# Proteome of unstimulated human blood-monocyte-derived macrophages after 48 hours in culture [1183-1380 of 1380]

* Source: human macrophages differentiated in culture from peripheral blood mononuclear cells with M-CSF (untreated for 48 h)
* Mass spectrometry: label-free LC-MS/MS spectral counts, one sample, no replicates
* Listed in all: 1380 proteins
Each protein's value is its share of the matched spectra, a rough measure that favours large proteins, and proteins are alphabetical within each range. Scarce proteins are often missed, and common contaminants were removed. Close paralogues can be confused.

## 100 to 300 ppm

| gene | description |
| --- | --- |
| ABCD3 | ATP-binding cassette sub-family D member 3 |
| ABCE1 | ATP-binding cassette sub-family E member 1 |
| ABHD10 | Palmitoyl-protein thioesterase ABHD10, mitochondrial |
| ABHD16A | Phosphatidylserine lipase ABHD16A |
| ABI1 | Abl interactor 1 |
| ABR | Active breakpoint cluster region-related protein |
| ACOT13 | Acyl-coenzyme A thioesterase 13 |
| ACOT7 | Cytosolic acyl coenzyme A thioester hydrolase |
| ACSF2 | Medium-chain acyl-CoA ligase ACSF2, mitochondrial |
| ADK | Adenosine kinase |
| ADPRS | ADP-ribosylhydrolase ARH3 |
| ADSL | Adenylosuccinate lyase |
| AIF1 | Allograft inflammatory factor 1 |
| ANKFY1 | Rabankyrin-5 |
| ANP32B | Acidic leucine-rich nuclear phosphoprotein 32 family member B |
| AP2M1 | AP-2 complex subunit mu |
| APCS | Serum amyloid P-component |
| API5 | Apoptosis inhibitor 5 |
| APOO | MICOS complex subunit MIC26 |
| APRT | Adenine phosphoribosyltransferase |
| ARFIP1 | Arfaptin-1 |
| ARHGAP17 | Rho GTPase-activating protein 17 |
| ARHGAP45 | Rho GTPase-activating protein 45 |
| ARL6IP5 | PRA1 family protein 3 |
| ATP5MG | ATP synthase F(0) complex subunit g, mitochondrial |
| ATXN2L | Ataxin-2-like protein |
| BCL2L13 | Bcl-2-like protein 13 |
| BPNT1 | 3'(2'),5'-bisphosphate nucleotidase 1 |
| C4A | Complement C4-A |
| CCDC22 | Coiled-coil domain-containing protein 22 |
| CCDC47 | PAT complex subunit CCDC47 |
| CERT1 | Ceramide transfer protein |
| CHMP3 | Charged multivesicular body protein 3 |
| CHMP4A | Charged multivesicular body protein 4a |
| CMPK1 | UMP-CMP kinase |
| COMMD2 | COMM domain-containing protein 2 |
| COMMD9 | COMM domain-containing protein 9 |
| COPS4 | COP9 signalosome complex subunit 4 |
| CSNK2A2 | Casein kinase II subunit alpha' |
| CTBS | Di-N-acetylchitobiase |
| CYB5A | Cytochrome b5 |
| CYB5B | Cytochrome b5 type B |
| CYC1 | Cytochrome c1, heme protein, mitochondrial |
| DDAH2 | Putative hydrolase DDAH2 |
| DNAJA2 | DnaJ homolog subfamily A member 2 |
| DNAJB6 | DnaJ homolog subfamily B member 6 |
| DNAJC13 | DnaJ homolog subfamily C member 13 |
| DNAJC3 | DnaJ homolog subfamily C member 3 |
| EIF1 | Eukaryotic translation initiation factor 1 |
| EIF4E | Eukaryotic translation initiation factor 4E |
| EIF5B | Eukaryotic translation initiation factor 5B |
| EIF6 | Eukaryotic translation initiation factor 6 |
| ENOSF1 | Mitochondrial enolase superfamily member 1 |
| EPS15 | Epidermal growth factor receptor substrate 15 |
| ERGIC1 | Endoplasmic reticulum-Golgi intermediate compartment protein 1 |
| FAH | Fumarylacetoacetase |
| FARSB | Phenylalanine--tRNA ligase beta subunit |
| FCER1G | High affinity immunoglobulin epsilon receptor subunit gamma |
| FDPS | Farnesyl pyrophosphate synthase |
| FHOD1 | FH1/FH2 domain-containing protein 1 |
| FNTA | Protein farnesyltransferase/geranylgeranyltransferase type-1 subunit alpha |
| FUBP1 | Far upstream element-binding protein 1 |
| GALNT2 | Polypeptide N-acetylgalactosaminyltransferase 2 |
| GAPVD1 | GTPase-activating protein and VPS9 domain-containing protein 1 |
| GART | Trifunctional purine biosynthetic protein adenosine-3 |
| GLRX3 | Glutaredoxin-3 |
| GM2A | Ganglioside GM2 activator |
| GMFB | Glia maturation factor beta |
| GMFG | Glia maturation factor gamma |
| H1-10 | Histone H1.10 |
| H1-4 | Histone H1.4 |
| H1-5 | Histone H1.5 |
| H2AC4/H2AC1 | Histone H2A type 1-B/E |
| HERC4 | Probable E3 ubiquitin-protein ligase HERC4 |
| HLA-A | HLA class I histocompatibility antigen, A alpha chain |
| HMGB2 | High mobility group protein B2 |
| HNRNPDL | Heterogeneous nuclear ribonucleoprotein D-like |
| HNRNPH3 | Heterogeneous nuclear ribonucleoprotein H3 |
| HSD17B10 | 3-hydroxyacyl-CoA dehydrogenase type-2 |
| IAH1 | Isoamyl acetate-hydrolyzing esterase 1 homolog |
| IDH3G | Isocitrate dehydrogenase [NAD] subunit gamma, mitochondrial |
| IFIT3 | Interferon-induced protein with tetratricopeptide repeats 3 |
| IKBKG | NF-kappa-B essential modulator |
| IL18 | Interleukin-18 |
| KPNA3 | Importin subunit alpha-4 |
| LAMP2 | Lysosome-associated membrane glycoprotein 2 |
| LCP2 | Lymphocyte cytosolic protein 2 |
| LSM4 | U6 snRNA-associated Sm-like protein LSm4 |
| MAGOHB | Protein mago nashi homolog 2 |
| MAGT1 | Dolichyl-diphosphooligosaccharide--protein glycosyltransferase subunit MAGT1 |
| MAP2K1 | Dual specificity mitogen-activated protein kinase kinase 1 |
| MCTS1 | Malignant T-cell-amplified sequence 1 |
| MNDA | Myeloid cell nuclear differentiation antigen |
| MREG | Melanoregulin |
| MSR1 | Macrophage scavenger receptor types I and II |
| MSRA | Mitochondrial peptide methionine sulfoxide reductase |
| MTX1 | Metaxin-1 |
| MYDGF | Myeloid-derived growth factor |
| MYO1C | Unconventional myosin-Ic |
| NDUFB5 | NADH dehydrogenase [ubiquinone] 1 beta subcomplex subunit 5, mitochondrial |
| NIT1 | Deaminated glutathione amidase |
| NME1 | Nucleoside diphosphate kinase A |
| NMES1 | Normal mucosa of esophagus-specific gene 1 protein |
| NSDHL | Sterol-4-alpha-carboxylate 3-dehydrogenase, decarboxylating |
| OAS2 | 2'-5'-oligoadenylate synthase 2 |
| OAT | Ornithine aminotransferase, mitochondrial |
| PAFAH1B1 | Platelet-activating factor acetylhydrolase IB subunit beta |
| PARK7 | Parkinson disease protein 7 |
| PDHX | Pyruvate dehydrogenase protein X component, mitochondrial |
| PDLIM5 | PDZ and LIM domain protein 5 |
| PDLIM7 | PDZ and LIM domain protein 7 |
| PEPD | Xaa-Pro dipeptidase |
| PEX14 | Peroxisomal membrane protein PEX14 |
| PFDN1 | Prefoldin subunit 1 |
| PHPT1 | 14 kDa phosphohistidine phosphatase |
| PIP4K2A | Phosphatidylinositol 5-phosphate 4-kinase type-2 alpha |
| PIP4K2C | Phosphatidylinositol 5-phosphate 4-kinase type-2 gamma |
| PITPNA | Phosphatidylinositol transfer protein alpha isoform |
| PLGRKT | Plasminogen receptor (KT) |
| PLOD3 | Multifunctional procollagen lysine hydroxylase and glycosyltransferase LH3 |
| PML | Protein PML |
| PMPCB | Mitochondrial-processing peptidase subunit beta |
| PPP1R12A | Protein phosphatase 1 regulatory subunit 12A |
| PPP2R2A | Serine/threonine-protein phosphatase 2A 55 kDa regulatory subunit B alpha isoform |
| PRDX2 | Peroxiredoxin-2 |
| PRXL2B | Prostamide/prostaglandin F synthase |
| PSTPIP1 | Proline-serine-threonine phosphatase-interacting protein 1 |
| PTPRJ | Receptor-type tyrosine-protein phosphatase eta |
| PUF60 | Poly(U)-binding-splicing factor PUF60 |
| PYCARD | Apoptosis-associated speck-like protein containing a CARD |
| RAB32 | Ras-related protein Rab-32 |
| RAB35 | Ras-related protein Rab-35 |
| RAB4B | Ras-related protein Rab-4B |
| RAB5B | Ras-related protein Rab-5B |
| RAB6A | Ras-related protein Rab-6A |
| RAD23A | UV excision repair protein RAD23 homolog A |
| RBM39 | RNA-binding protein 39 |
| RBM8A | RNA-binding protein 8A |
| RENBP | N-acylglucosamine 2-epimerase |
| RFTN1 | Raftlin |
| RPL14 | Large ribosomal subunit protein eL14 |
| RPL31 | Large ribosomal subunit protein eL31 |
| RPS17 | Small ribosomal subunit protein eS17 |
| RPS20 | Small ribosomal subunit protein uS10 |
| RPS23 | Small ribosomal subunit protein uS12 |
| SARNP | SAP domain-containing ribonucleoprotein |
| SASH3 | SAM and SH3 domain-containing protein 3 |
| SCARB1 | Scavenger receptor class B member 1 |
| SCCPDH | Saccharopine dehydrogenase-like oxidoreductase |
| SEC23A | Protein transport protein Sec23A |
| SEC24C | Protein transport protein Sec24C |
| SERPINB8 | Serpin B8 |
| SF1 | Splicing factor 1 |
| SH3GL1 | Endophilin-A2 |
| SLC16A3 | Monocarboxylate transporter 4 |
| SLC25A20 | Mitochondrial carnitine/acylcarnitine carrier protein |
| SLC2A5 | Solute carrier family 2, facilitated glucose transporter member 5 |
| SLC35A4 | SLC35A4 upstream open reading frame protein |
| SNAP29 | Synaptosomal-associated protein 29 |
| SNF8 | Vacuolar-sorting protein SNF8 |
| SNRNP70 | U1 small nuclear ribonucleoprotein 70 kDa |
| SNX12 | Sorting nexin-12 |
| SNX27 | Sorting nexin-27 |
| SOD1 | Superoxide dismutase [Cu-Zn] |
| SPCS3 | Signal peptidase complex subunit 3 |
| SRPRB | Signal recognition particle receptor subunit beta |
| SRSF6 | Serine/arginine-rich splicing factor 6 |
| STK4 | Serine/threonine-protein kinase 4 |
| STOML2 | Stomatin-like protein 2, mitochondrial |
| STX11 | Syntaxin-11 |
| SUB1 | Activated RNA polymerase II transcriptional coactivator p15 |
| TAOK3 | Serine/threonine-protein kinase TAO3 |
| TAPBP | Tapasin |
| THEMIS2 | Protein THEMIS2 |
| TIGAR | Fructose-2,6-bisphosphatase TIGAR |
| TIMM13 | Mitochondrial import inner membrane translocase subunit Tim13 |
| TIMM44 | Mitochondrial import inner membrane translocase subunit TIM44 |
| TMED5 | Transmembrane emp24 domain-containing protein 5 |
| TMEM33 | Transmembrane protein 33 |
| TOMM40 | Mitochondrial import receptor subunit TOM40 homolog |
| TOR1AIP2 | Torsin-1A-interacting protein 2 |
| TPT1 | Translationally-controlled tumor protein |
| TRADD | Tumor necrosis factor receptor type 1-associated DEATH domain protein |
| UBA2 | SUMO-activating enzyme subunit 2 |
| UBE2M | NEDD8-conjugating enzyme Ubc12 |
| UBE2V1 | Ubiquitin-conjugating enzyme E2 variant 1 |
| UFC1 | Ubiquitin-fold modifier-conjugating enzyme 1 |
| UFM1 | Ubiquitin-fold modifier 1 |
| UPF1 | Regulator of nonsense transcripts 1 |
| UQCRQ | Cytochrome b-c1 complex subunit 8 |
| VDAC3 | Non-selective voltage-gated ion channel VDAC3 |
| VPS13C | Intermembrane lipid transfer protein VPS13C |
| VTN | Vitronectin |
| WAS | Actin nucleation-promoting factor WAS |
| WASF2 | Actin-binding protein WASF2 |
| WASHC4 | WASH complex subunit 4 |
| WASHC5 | WASH complex subunit 5 |
| ZFYVE16 | Zinc finger FYVE domain-containing protein 16 |